Pup--protein ligase (pafA), Streptomyces coelicolor

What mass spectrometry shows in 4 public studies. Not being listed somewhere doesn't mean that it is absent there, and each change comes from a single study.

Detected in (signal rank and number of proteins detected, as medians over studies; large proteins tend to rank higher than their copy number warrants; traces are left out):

- cultured cells: #130 of 1900 (4 studies, 72 to 770)

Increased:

- 41 h vs 29 h after inoculation (after vs before phosphate depletion) [mycelium of Streptomyces coelicolor M145 from batch fermentations]: 3-fold (n=3)
- 65 h vs 33 h after inoculation (after vs before phosphate depletion) [mycelium of Streptomyces coelicolor M1152 from batch fermentations]: 2.7-fold (n=3)
- atrA overexpression vs empty vector, both in scbA deletion strain, 27 h [Streptomyces coelicolor A3(2) scbA deletion strains grown on solid 79NG medium]: 1.9-fold (n=3)